FBXO6, F-box protein 6 in Equus caballus [ENSECAP00000007670]

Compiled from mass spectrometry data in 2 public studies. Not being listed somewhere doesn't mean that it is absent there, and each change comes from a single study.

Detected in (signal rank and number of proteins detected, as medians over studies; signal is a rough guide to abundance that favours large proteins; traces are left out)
- myofibroblasts	rank 1900 of 3200 (1 study)
- right atrium	rank 3000 of 4800 (1 study)
- left atrium	rank 3200 of 4500 (1 study)